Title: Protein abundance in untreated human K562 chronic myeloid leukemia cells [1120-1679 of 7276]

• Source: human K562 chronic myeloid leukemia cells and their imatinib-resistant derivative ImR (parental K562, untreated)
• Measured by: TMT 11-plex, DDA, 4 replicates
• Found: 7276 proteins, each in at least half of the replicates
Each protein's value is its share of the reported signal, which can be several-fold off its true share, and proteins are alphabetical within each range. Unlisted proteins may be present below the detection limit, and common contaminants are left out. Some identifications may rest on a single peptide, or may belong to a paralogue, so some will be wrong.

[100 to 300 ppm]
gene	protein name
AAMP	Angio-associated migratory cell protein
AAR2	Protein AAR2 homolog
ABCB10	ATP-binding cassette sub-family B member 10, mitochondrial
ABL1	Tyrosine-protein kinase ABL1
ACAA1	3-ketoacyl-CoA thiolase, peroxisomal
ACAD9	Complex I assembly factor ACAD9, mitochondrial
ACBD3	Golgi resident protein GCP60
ACO1	Cytoplasmic aconitate hydratase
ACSL3	Fatty acid CoA ligase Acsl3
ACSL4	Long-chain-fatty-acid--CoA ligase 4
ACTR1A	Alpha-centractin
ACTR2	Actin-related protein 2
ADAM10	Disintegrin and metalloproteinase domain-containing protein 10
ADAR	Double-stranded RNA-specific adenosine deaminase
ADD1	Alpha-adducin
ADK	Adenosine kinase
ADSL	Adenylosuccinate lyase
AFDN	Afadin
AGPAT1	1-acyl-sn-glycerol-3-phosphate acyltransferase alpha
AGPS	Alkyldihydroxyacetonephosphate synthase, peroxisomal
AKAP8L	A-kinase anchor protein 8-like
AKR7A2	Aflatoxin B1 aldehyde reductase member 2
ALDH16A1	Aldehyde dehydrogenase family 16 member A1
AMPD2	AMP deaminase 2
ANK1	Ankyrin-1
ANK3	Ankyrin-3
ANKHD1	Ankyrin repeat and KH domain-containing protein 1
ANXA11	Annexin A11
ANXA3	Annexin A3
ANXA7	Annexin A7
AP1G1	AP-1 complex subunit gamma-1
AP1M1	AP-1 complex subunit mu-1
AP3D1	AP-3 complex subunit delta-1
APIP	Methylthioribulose-1-phosphate dehydratase
APOBR	Apolipoprotein B receptor
APRT	Adenine phosphoribosyltransferase
ARF4	ADP-ribosylation factor 4
ARFGAP1	ADP-ribosylation factor GTPase-activating protein 1
ARL6IP1	ADP-ribosylation factor-like protein 6-interacting protein 1
ARPC5	Actin-related protein 2/3 complex subunit 5
ASAH1	Acid ceramidase
ATF1	Cyclic AMP-dependent transcription factor ATF-1
ATL3	Atlastin-3
ATP2A3	Sarcoplasmic/endoplasmic reticulum calcium ATPase 3
BAX	Apoptosis regulator BAX
BAZ1A	Bromodomain adjacent to zinc finger domain protein 1A
BAZ1B	Tyrosine-protein kinase BAZ1B
BCL7B	B-cell CLL/lymphoma 7 protein family member B
BLVRA	Biliverdin reductase A
BTK	Tyrosine-protein kinase BTK
BYSL	Bystin
BZW2	eIF5-mimic protein 1
C2orf49	Ashwin
CA8	Carbonic anhydrase-related protein
CARM1	Histone-arginine methyltransferase CARM1
CARS1	Cysteine--tRNA ligase, cytoplasmic
CAVIN2	Caveolae-associated protein 2
CBFB	Core-binding factor subunit beta
CCDC6	Coiled-coil domain-containing protein 6
CCS	Copper chaperone for superoxide dismutase
CD151	CD151 antigen
CD2AP	CD2-associated protein
CD55	Complement decay-accelerating factor
CDC42BPA	Serine/threonine-protein kinase MRCK alpha
CDC73	Parafibromin
CDK6	Cyclin-dependent kinase 6
CERS2	Ceramide synthase 2
CHERP	Calcium homeostasis endoplasmic reticulum protein
CHMP1B	Charged multivesicular body protein 1b
CLASP2	CLIP-associating protein 2
CLEC16A	Protein CLEC16A
CLINT1	Clathrin interactor 1
CLNS1A	Methylosome subunit pICln
CLUH	Clustered mitochondria protein homolog
CMAS	N-acylneuraminate cytidylyltransferase
CMPK1	UMP-CMP kinase
CNP	2',3'-cyclic-nucleotide 3'-phosphodiesterase
COA7	Cytochrome c oxidase assembly factor 7
COLGALT1	Procollagen galactosyltransferase 1
COPG1	Coatomer subunit gamma-1
CPNE3	Copine-3
CPOX	Oxygen-dependent coproporphyrinogen-III oxidase, mitochondrial
CPPED1	Serine/threonine-protein phosphatase CPPED1
CPSF1	Cleavage and polyadenylation specificity factor subunit 1
CSNK2B	Casein kinase II subunit beta
CSTF2	Cleavage stimulation factor subunit 2
CTNNBL1	Beta-catenin-like protein 1
CTSS	Cathepsin S
CWC15	Spliceosome-associated protein CWC15 homolog
CWC22	Pre-mRNA-splicing factor CWC22 homolog
CYC1	Cytochrome c1, heme protein, mitochondrial
CZIB	CXXC motif containing zinc binding protein
DAZAP1	DAZ-associated protein 1
DBN1	Drebrin
DCTN2	Dynactin subunit 2
DCXR	L-xylulose reductase
DDAH2	Putative hydrolase DDAH2
DDX27	Probable ATP-dependent RNA helicase DDX27
DDX42	ATP-dependent RNA helicase DDX42
DDX50	ATP-dependent RNA helicase DDX50
DECR1	2,4-dienoyl-CoA reductase [(3E)-enoyl-CoA-producing], mitochondrial
DHCR7	7-dehydrocholesterol reductase
DHX38	Pre-mRNA-splicing factor ATP-dependent RNA helicase PRP16
DLST	Dihydrolipoyllysine-residue succinyltransferase component of 2-oxoglutarate dehydrogenase complex, mitochondrial
DNA2	DNA replication ATP-dependent helicase/nuclease DNA2
DNAJB6	DnaJ homolog subfamily B member 6
DNM1L	Dynamin-1-like protein
DNPEP	Aspartyl aminopeptidase
DOCK8	Dedicator of cytokinesis protein 8
DOHH	Deoxyhypusine hydroxylase
DRG1	Developmentally-regulated GTP-binding protein 1
DYNC1LI1	Cytoplasmic dynein 1 light intermediate chain 1
ECI2	Enoyl-CoA delta isomerase 2
EDF1	Endothelial differentiation-related factor 1
EEF1A2	Elongation factor 1-alpha 2
EIF2B3	Translation initiation factor eIF2B subunit gamma
EIF2D	Eukaryotic translation initiation factor 2D
EIF3E	Eukaryotic translation initiation factor 3 subunit E
EIF3F	Eukaryotic translation initiation factor 3 subunit F
EIF4E	Eukaryotic translation initiation factor 4E
ELAC2	Zinc phosphodiesterase ELAC protein 2
EMC1	ER membrane protein complex subunit 1
ERLIN2	Erlin-2
ERO1A	ERO1-like protein alpha
ESS2	Splicing factor ESS-2 homolog
ESYT2	Extended synaptotagmin-2
EXOSC1	Exosome complex component CSL4
EXOSC10	Exosome complex component 10
EXOSC3	Exosome complex component RRP40
EXOSC5	Exosome complex component RRP46
EXOSC7	Exosome complex component RRP42
FAF2	FAS-associated factor 2
FAM114A2	Protein FAM114A2
FANCI	Fanconi anemia group I protein
FIP1L1	Pre-mRNA 3'-end-processing factor FIP1
FKBP1A	Peptidyl-prolyl cis-trans isomerase FKBP1A
FLOT1	Flotillin-1
FTSJ3	pre-rRNA 2'-O-ribose RNA methyltransferase FTSJ3
FUNDC2	FUN14 domain-containing protein 2
G3BP2	Ras GTPase-activating protein-binding protein 2
GABARAPL2	Gamma-aminobutyric acid receptor-associated protein-like 2
GALNT2	Polypeptide N-acetylgalactosaminyltransferase 2
GAPVD1	GTPase-activating protein and VPS9 domain-containing protein 1
GATAD2A	Transcriptional repressor p66-alpha
GCC2	GRIP and coiled-coil domain-containing protein 2
GDI1	Rab GDP dissociation inhibitor alpha
GEMIN5	Gem-associated protein 5
GET3	ATPase GET3
GFM1	Elongation factor G, mitochondrial
GFUS	GDP-L-fucose synthase
GHITM	Growth hormone-inducible transmembrane protein
GLRX3	Glutaredoxin-3
GMPR	GMP reductase 1
GNE	Bifunctional UDP-N-acetylglucosamine 2-epimerase/N-acetylmannosamine kinase
GNL2	Nucleolar GTP-binding protein 2
GNL3	Guanine nucleotide-binding protein-like 3
GNS	N-acetylglucosamine-6-sulfatase
GOLGA2	Golgin subfamily A member 2
GPD2	Glycerol-3-phosphate dehydrogenase, mitochondrial
GPX4	Phospholipid hydroperoxide glutathione peroxidase GPX4
GRHPR	Glyoxylate reductase/hydroxypyruvate reductase
GRIPAP1	GRIP1-associated protein 1
GRK2	Beta-adrenergic receptor kinase 1
GRPEL1	GrpE protein homolog 1, mitochondrial
GRSF1	G-rich sequence factor 1
GTF2F2	General transcription factor IIF subunit 2
GUSB	Beta-glucuronidase
HCLS1	Hematopoietic lineage cell-specific protein
HDAC1	Histone deacetylase 1
HDGFL2	Hepatoma-derived growth factor-related protein 2
HDLBP	Vigilin
HGF	Hepatocyte growth factor
HIC2	Hypermethylated in cancer 2 protein
HM13	Signal peptide peptidase
HMGN4	High mobility group nucleosome-binding domain-containing protein 4
HNRNPLL	Heterogeneous nuclear ribonucleoprotein L-like
HSPA4L	Heat shock 70 kDa protein 4L
HUWE1	E3 ubiquitin-protein ligase HUWE1
IARS2	Isoleucine--tRNA ligase, mitochondrial
IBTK	Inhibitor of Bruton tyrosine kinase
IDE	Insulin-degrading enzyme
IDH3A	Isocitrate dehydrogenase [NAD] subunit alpha, mitochondrial
IDH3B	Isocitrate dehydrogenase [NAD] subunit beta, mitochondrial
INPP5B	Type II inositol 1,4,5-trisphosphate 5-phosphatase
INTS3	Integrator complex subunit 3
IRF2BP1	Interferon regulatory factor 2-binding protein 1
JARID2	Protein Jumonji
JPT1	Jupiter microtubule associated homolog 1
KDM1A	Lysine-specific histone demethylase 1A
KDM3A	Lysine-specific demethylase 3A
KDM3B	Lysine-specific demethylase 3B
KEAP1	Kelch-like ECH-associated protein 1
KIF11	Kinesin-like protein KIF11
KIF2A	Kinesin-like protein KIF2A
KIFC1	Kinesin-like protein KIFC1
KNOP1	Lysine-rich nucleolar protein 1
KYAT3	Kynurenine--oxoglutarate transaminase 3
LARP1	La-related protein 1
LAS1L	Ribosomal biogenesis protein LAS1L
LIG1	DNA ligase 1
LRBA	Lipopolysaccharide-responsive and beige-like anchor protein
LSM14A	Protein LSM14 homolog A
LSM2	U6 snRNA-associated Sm-like protein LSm2
LSS	Lanosterol synthase
MAGEB1	Melanoma-associated antigen B1
MAGED2	Melanoma-associated antigen D2
MAGOHB	Protein mago nashi homolog 2
MAP2K1	Dual specificity mitogen-activated protein kinase kinase 1
MAPRE1	Microtubule-associated protein RP/EB family member 1
MBNL1	Muscleblind-like protein 1
MBOAT7	Membrane-bound acylglycerophosphatidylinositol O-acyltransferase MBOAT7
MDC1	Mediator of DNA damage checkpoint protein 1
MDK	Midkine
MESD	LRP chaperone MESD
MFAP1	Microfibrillar-associated protein 1
MLEC	Malectin
MOGS	Mannosyl-oligosaccharide glucosidase
MORC2	ATPase MORC2
MORC3	MORC family CW-type zinc finger protein 3
MRE11	Double-strand break repair protein MRE11
MRPL3	Large ribosomal subunit protein uL3m
MRPL38	Large ribosomal subunit protein mL38
MRPS22	Small ribosomal subunit protein mS22
MRPS5	Small ribosomal subunit protein uS5m
MTHFR	Methylenetetrahydrofolate reductase (NADPH)
MTIF2	Translation initiation factor IF-2, mitochondrial
MTPN	Myotrophin
MYL4	Myosin light chain 4
NAPG	Gamma-soluble NSF attachment protein
NARF	Nuclear prelamin A recognition factor
NCBP1	Nuclear cap-binding protein subunit 1
NCKAP1	Nck-associated protein 1
NCOA5	Nuclear receptor coactivator 5
NCOR2	Nuclear receptor corepressor 2
NDUFB11	NADH dehydrogenase [ubiquinone] 1 beta subcomplex subunit 11, mitochondrial
NDUFS2	NADH dehydrogenase [ubiquinone] iron-sulfur protein 2, mitochondrial
NELFA	Negative elongation factor A
NHERF1	Na(+)/H(+) exchange regulatory cofactor NHE-RF1
NIPBL	Nipped-B-like protein
NLE1	Notchless protein homolog 1
NOB1	RNA-binding protein NOB1
NOC2L	Nucleolar complex protein 2 homolog
NOL6	Nucleolar protein 6
NOL8	Nucleolar protein 8
NOM1	Nucleolar MIF4G domain-containing protein 1
NOP14	Nucleolar protein 14
NOP2	28S rRNA (cytosine(4447)-C(5))-methyltransferase
NPC2	NPC intracellular cholesterol transporter 2
NPLOC4	Nuclear protein localization protein 4 homolog
NQO1	NAD(P)H dehydrogenase [quinone] 1
NRDC	Nardilysin
NUDT3	Diphosphoinositol polyphosphate phosphohydrolase 1
NUDT5	ADP-sugar pyrophosphatase
NUP133	Nuclear pore complex protein Nup133
NUP153	Nuclear pore complex protein Nup153
NUP155	Nuclear pore complex protein Nup155
NUP188	Nucleoporin NUP188
NUP37	Nucleoporin Nup37
NUP98	Nuclear pore complex protein Nup98-Nup96
OGDH	2-oxoglutarate dehydrogenase complex component E1
OTUB1	Ubiquitin thioesterase OTUB1
P4HA1	Prolyl 4-hydroxylase subunit alpha-1
PACSIN2	Protein kinase C and casein kinase substrate in neurons protein 2
PAFAH1B1	Platelet-activating factor acetylhydrolase IB subunit beta
PAK1IP1	p21-activated protein kinase-interacting protein 1
PCK2	Phosphoenolpyruvate carboxykinase [GTP], mitochondrial
PCM1	Pericentriolar material 1 protein
PCYT2	Ethanolamine-phosphate cytidylyltransferase
PDAP1	28 kDa heat- and acid-stable phosphoprotein
PDCD11	Protein RRP5 homolog
PDHB	Pyruvate dehydrogenase E1 component subunit beta, mitochondrial
PDLIM5	PDZ and LIM domain protein 5
PDLIM7	PDZ and LIM domain protein 7
PDS5A	Sister chromatid cohesion protein PDS5 homolog A
PES1	Pescadillo homolog
PEX14	Peroxisomal membrane protein PEX14
PGAM5	Serine/threonine-protein phosphatase PGAM5, mitochondrial
PGM3	Phosphoacetylglucosamine mutase
PGRMC1	Membrane-associated progesterone receptor component 1
PKN1	Serine/threonine-protein kinase N1
PLBD2	Putative phospholipase B-like 2
PLD3	5'-3' exonuclease PLD3
PLK1	Serine/threonine-protein kinase PLK1
PMPCA	Mitochondrial-processing peptidase subunit alpha
PMPCB	Mitochondrial-processing peptidase subunit beta
PNPT1	Polyribonucleotide nucleotidyltransferase 1, mitochondrial
POLDIP2	Polymerase delta-interacting protein 2
POLR2B	DNA-directed RNA polymerase II subunit RPB2
POLR2H	DNA-directed RNA polymerases I, II, and III subunit RPABC3
PPAN	Suppressor of SWI4 1 homolog
PPHLN1	Periphilin-1
PPIL1	Peptidyl-prolyl cis-trans isomerase-like 1
PPIL2	RING-type E3 ubiquitin-protein ligase PPIL2
PPP1CB	Serine/threonine-protein phosphatase PP1-beta catalytic subunit
PPP1R12A	Protein phosphatase 1 regulatory subunit 12A
PPP2R1A	Serine/threonine-protein phosphatase 2A 65 kDa regulatory subunit A alpha isoform
PPP2R2A	Serine/threonine-protein phosphatase 2A 55 kDa regulatory subunit B alpha isoform
PPP5C	Serine/threonine-protein phosphatase 5
PPP6R3	Serine/threonine-protein phosphatase 6 regulatory subunit 3
PREP	Prolyl endopeptidase
PREPL	Prolyl endopeptidase-like
PRIM1	DNA primase small subunit
PRKAA1	5'-AMP-activated protein kinase catalytic subunit alpha-1
PRKAB1	5'-AMP-activated protein kinase subunit beta-1
PRKACA	cAMP-dependent protein kinase catalytic subunit alpha
PRKAR1A	cAMP-dependent protein kinase type I-alpha regulatory subunit
PRKAR2A	cAMP-dependent protein kinase type II-alpha regulatory subunit
PRKAR2B	cAMP-dependent protein kinase type II-beta regulatory subunit
PRKCA	Protein kinase C alpha type
PRKCD	Protein kinase C delta type
PRP4K	Serine/threonine-protein kinase PRP4 homolog
PRPF3	U4/U6 small nuclear ribonucleoprotein Prp3
PRPF31	U4/U6 small nuclear ribonucleoprotein Prp31
PRPF4	U4/U6 small nuclear ribonucleoprotein Prp4
PRRC2C	Protein PRRC2C
PSMB3	Proteasome subunit beta type-3
PSMD13	26S proteasome non-ATPase regulatory subunit 13
PSMD14	26S proteasome non-ATPase regulatory subunit 14
PSMD5	26S proteasome non-ATPase regulatory subunit 5
PSMD6	26S proteasome non-ATPase regulatory subunit 6
PSMD9	26S proteasome non-ATPase regulatory subunit 9
PSME1	Proteasome activator complex subunit 1
PTBP3	Polypyrimidine tract-binding protein 3
PTMS	Parathymosin
PTPRC	Receptor-type tyrosine-protein phosphatase C
PUM1	Pumilio homolog 1
PUM3	Pumilio homolog 3
PUS1	Pseudouridylate synthase 1 homolog
PUS7	Pseudouridylate synthase 7 homolog
PWP2	Periodic tryptophan protein 2 homolog
PXMP2	Peroxisomal membrane protein 2
PYCR1	Pyrroline-5-carboxylate reductase 1, mitochondrial
PYCR2	Pyrroline-5-carboxylate reductase 2
RAB11FIP1	Rab11 family-interacting protein 1
RAB1B	Ras-related protein Rab-1B
RAB2A	Ras-related protein Rab-2A
RAB35	Ras-related protein Rab-35
RAE1	mRNA export factor RAE1
RANBP3	Ran-binding protein 3
RANGAP1	Ran GTPase-activating protein 1
RBM10	RNA-binding protein 10
RBM15	RNA-binding protein 15
RBM17	Splicing factor 45
RECQL	ATP-dependent DNA helicase Q1
RELA	Transcription factor p65
RHOT2	Mitochondrial Rho GTPase 2
RIF1	Telomere-associated protein RIF1
RIOK2	Serine/threonine-protein kinase RIO2
RNPS1	RNA-binding protein with serine-rich domain 1
ROCK1	Rho-associated protein kinase 1
ROCK2	Rho-associated protein kinase 2
RPA2	Replication protein A 32 kDa subunit
RPAP3	RNA polymerase II-associated protein 3
RPL10A	Large ribosomal subunit protein uL1
RPL35	Large ribosomal subunit protein uL29
RPL36AL	Ribosomal protein eL42-like
RPRD2	Regulation of nuclear pre-mRNA domain-containing protein 2
RPS10	Small ribosomal subunit protein eS10
RRM2	Ribonucleoside-diphosphate reductase subunit M2
RRP12	RRP12-like protein
RRP15	RRP15-like protein
RRP9	U3 small nucleolar RNA-interacting protein 2
RTCA	RNA 3'-terminal phosphate cyclase
RTN3	Reticulon-3
SAFB2	Scaffold attachment factor B2
SAMM50	Sorting and assembly machinery component 50 homolog
SART3	Spliceosome associated factor 3, U4/U6 recycling protein
SCAF4	SR-related and CTD-associated factor 4
SCAMP3	Secretory carrier-associated membrane protein 3
SCP2	Sterol carrier protein 2
SDCBP	Syntenin-1
SDF4	45 kDa calcium-binding protein
SEC22B	Vesicle-trafficking protein SEC22b
SEC61B	Protein transport protein Sec61 subunit beta
SELENOH	Selenoprotein H
SERPINB9	Serpin B9
SETD2	Histone-lysine N-methyltransferase SETD2
SFSWAP	Splicing factor, suppressor of white-apricot homolog
SH3BGRL3	SH3 domain-binding glutamic acid-rich-like protein 3
SH3GL1	Endophilin-A2
SLC25A12	Electrogenic aspartate/glutamate antiporter SLC25A12, mitochondrial
SLC25A21	Mitochondrial 2-oxodicarboxylate carrier
SLC25A24	Mitochondrial adenyl nucleotide antiporter SLC25A24
SLC29A1	Equilibrative nucleoside transporter 1
SLC2A3	Solute carrier family 2, facilitated glucose transporter member 3
SLC35B2	Adenosine 3'-phospho 5'-phosphosulfate transporter 1
SLC39A7	Zinc transporter SLC39A7
SLC43A3	Equilibrative nucleobase transporter 1
SLIRP	SRA stem-loop-interacting RNA-binding protein, mitochondrial
SMARCC2	SWI/SNF complex subunit SMARCC2
SMARCE1	SWI/SNF-related matrix-associated actin-dependent regulator of chromatin subfamily E member 1
SMU1	WD40 repeat-containing protein SMU1
SNRNP40	U5 small nuclear ribonucleoprotein 40 kDa protein
SNRPA1	U2 small nuclear ribonucleoprotein A'
SNRPB2	U2 small nuclear ribonucleoprotein B''
SNRPGP15	Putative small nuclear ribonucleoprotein G-like protein 15
SNRPN	Small nuclear ribonucleoprotein-associated protein N
SNW1	SNW domain-containing protein 1
SNX2	Sorting nexin-2
SNX3	Sorting nexin-3
SON	Protein SON
SPAG9	C-Jun-amino-terminal kinase-interacting protein 4
SPTLC1	Serine palmitoyltransferase 1
SRBD1	S1 RNA-binding domain-containing protein 1
SRGAP2	SLIT-ROBO Rho GTPase-activating protein 2
SRP14	Signal recognition particle 14 kDa protein
SRP54	Signal recognition particle subunit SRP54
SRPK1	SRSF protein kinase 1
SRPRA	Signal recognition particle receptor subunit alpha
SSR4	Translocon-associated protein subunit delta
STAG2	Cohesin subunit SA-2
STAM	Signal transducing adapter molecule 1
STAT3	Signal transducer and activator of transcription 3
STAU1	Double-stranded RNA-binding protein Staufen homolog 1
STK26	Serine/threonine-protein kinase 26
STT3B	Dolichyl-diphosphooligosaccharide--protein glycosyltransferase subunit STT3B
SUGT1	Protein SGT1 homolog
SUMO1	Small ubiquitin-related modifier 1
SUPT5H	Transcription elongation factor SPT5
SURF4	Surfeit locus protein 4
SYNGR2	Synaptogyrin-2
TATDN1	Deoxyribonuclease TATDN1
TBCD	Tubulin-specific chaperone D
TBL3	Transducin beta-like protein 3
TDG	G/T mismatch-specific thymine DNA glycosylase
TDRD3	Tudor domain-containing protein 3
TFAM	Transcription factor A, mitochondrial
TGFBR3	Transforming growth factor beta receptor type 3
TGM2	Protein-glutamine gamma-glutamyltransferase 2
THOC2	THO complex subunit 2
THOC3	THO complex subunit 3
THOC5	THO complex subunit 5
THOP1	Thimet oligopeptidase
THYN1	Thymocyte nuclear protein 1
TIPRL	TIP41-like protein
TM9SF2	Transmembrane 9 superfamily member 2
TMCO1	Calcium load-activated calcium channel
TMEM109	Voltage-gated monoatomic cation channel TMEM109
TMEM33	Transmembrane protein 33
TMEM43	Transmembrane protein 43
TMSB4X	Thymosin beta-4
TMX1	Thioredoxin-related transmembrane protein 1
TMX2	Thioredoxin-related transmembrane protein 2
TOPBP1	DNA topoisomerase 2-binding protein 1
TOR4A	Torsin-4A
TPMT	Thiopurine S-methyltransferase
TRA2A	Transformer-2 protein homolog alpha
TRAFD1	TRAF-type zinc finger domain-containing protein 1
TRIP11	Thyroid receptor-interacting protein 11
TRIP13	Pachytene checkpoint protein 2 homolog
TRIR	Telomerase RNA component interacting RNase
TRMT10C	tRNA methyltransferase 10 homolog C
TSR1	Pre-rRNA-processing protein TSR1 homolog
TTC1	Tetratricopeptide repeat protein 1
TTLL12	Tubulin--tyrosine ligase-like protein 12
TUBA4A	Tubulin alpha-4A chain
TUBB3	Tubulin beta-3 chain
TUBB6	Tubulin beta-6 chain
TWF2	Twinfilin-2
TXNRD2	Thioredoxin reductase 2, mitochondrial
U2SURP	U2 snRNP-associated SURP motif-containing protein
UBA3	NEDD8-activating enzyme E1 catalytic subunit
UBA5	Ubiquitin-like modifier-activating enzyme 5
UBE2D2	Ubiquitin-conjugating enzyme E2 D2
UBE3A	Ubiquitin-protein ligase E3A
UBQLN1	Ubiquilin-1
UBXN1	UBX domain-containing protein 1
UBXN4	UBX domain-containing protein 4
UFL1	E3 UFM1-protein ligase 1
UGGT1	UDP-glucose:glycoprotein glucosyltransferase 1
UPF2	Regulator of nonsense transcripts 2
USO1	General vesicular transport factor p115
USP10	Ubiquitin carboxyl-terminal hydrolase 10
USP11	Ubiquitin carboxyl-terminal hydrolase 11
USP15	Ubiquitin carboxyl-terminal hydrolase 15
USP24	Ubiquitin carboxyl-terminal hydrolase 24
UTP14A	U3 small nucleolar RNA-associated protein 14 homolog A
UTP15	U3 small nucleolar RNA-associated protein 15 homolog
UTP20	Small subunit processome component 20 homolog
UTP3	Something about silencing protein 10
VCX	Variable charge X-linked protein 1
VIRMA	Protein virilizer homolog
VPS29	Vacuolar protein sorting-associated protein 29
VPS4A	Vacuolar protein sorting-associated protein 4A
VPS4B	Vacuolar protein sorting-associated protein 4B
WBP11	WW domain-binding protein 11
WDHD1	WD repeat and HMG-box DNA-binding protein 1
WDR18	WD repeat-containing protein 18
WDR3	WD repeat-containing protein 3
WDR36	WD repeat-containing protein 36
WDR48	WD repeat-containing protein 48
WDR5	WD repeat-containing protein 5
WDR74	WD repeat-containing protein 74
WDR75	WD repeat-containing protein 75
XPNPEP1	Xaa-Pro aminopeptidase 1
XPOT	Exportin-T
YBX3	Y-box-binding protein 3
YTHDC1	YTH domain-containing protein 1
ZC3H13	Zinc finger CCCH domain-containing protein 13
ZC3HAV1	Zinc finger CCCH-type antiviral protein 1
ZMPSTE24	CAAX prenyl protease 1 homolog
ZNF326	DBIRD complex subunit ZNF326
ZNF598	E3 ubiquitin-protein ligase ZNF598
ZPR1	Zinc finger protein ZPR1

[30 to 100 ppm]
symbol	name
ACSM4	Acyl-coenzyme A synthetase ACSM4, mitochondrial
AIP	AH receptor-interacting protein
AKR1A1	Aldo-keto reductase family 1 member A1
ARGLU1	Arginine and glutamate-rich protein 1
ARHGEF1	Rho guanine nucleotide exchange factor 1
ATP11C	Phospholipid-transporting ATPase IG
ATP2B1	Plasma membrane calcium-transporting ATPase 1
BABAM1	BRISC and BRCA1-A complex member 1
BCCIP	BRCA2 and CDKN1A-interacting protein
BIRC6	Dual E2 ubiquitin-conjugating enzyme/E3 ubiquitin-protein ligase BIRC6
CDC45	Cell division control protein 45 homolog
CEBPZ	CCAAT/enhancer-binding protein zeta
CNOT3	CCR4-NOT transcription complex subunit 3
CSNK2A1	Casein kinase II subunit alpha
CSRP1	Cysteine and glycine-rich protein 1
CYFIP1	Cytoplasmic FMR1-interacting protein 1
DNAJC11	DnaJ homolog subfamily C member 11
DPF2	Zinc finger protein ubi-d4
GOLGA3	Golgin subfamily A member 3
GRB2	Growth factor receptor-bound protein 2
HACD3	Very-long-chain (3R)-3-hydroxyacyl-CoA dehydratase 3
HARS1	Histidine--tRNA ligase, cytoplasmic
HDAC7	Histone deacetylase 7
HIP1	Huntingtin-interacting protein 1
HIRA	Protein HIRA
HSPG2	Basement membrane-specific heparan sulfate proteoglycan core protein
HYPK	Huntingtin-interacting protein K
LYPLA1	Acyl-protein thioesterase 1
MAD2L1	Mitotic spindle assembly checkpoint protein MAD2A
MAT2B	Methionine adenosyltransferase 2 subunit beta
METTL13	eEF1A lysine and N-terminal methyltransferase
MOV10	Helicase MOV-10
NPM3	Nucleoplasmin-3
P3H1	Prolyl 3-hydroxylase 1
PBDC1	Protein PBDC1
PFKFB2	6-phosphofructo-2-kinase/fructose-2,6-bisphosphatase 2
PIBF1	Progesterone-induced-blocking factor 1
PRG2	Bone marrow proteoglycan
PRPS2	Ribose-phosphate pyrophosphokinase 2
PRRC1	Protein PRRC1
PTPN11	Tyrosine-protein phosphatase non-receptor type 11
QSOX2	Sulfhydryl oxidase 2
RAP2B	Ras-related protein Rap-2b
RBMXL1	RNA binding motif protein, X-linked-like-1
RICTOR	Rapamycin-insensitive companion of mTOR
RNF114	E3 ubiquitin-protein ligase RNF114
SERPINB6	Serpin B6
SLK	STE20-like serine/threonine-protein kinase
STX18	Syntaxin-18
TACC3	Transforming acidic coiled-coil-containing protein 3
TAGLN2	Transgelin-2
TSPAN3	Tetraspanin-3
UBE2E1	Ubiquitin-conjugating enzyme E2 E1
UBFD1	Ubiquitin domain-containing protein UBFD1
UTP18	U3 small nucleolar RNA-associated protein 18 homolog
ZMYND8	MYND-type zinc finger-containing chromatin reader ZMYND8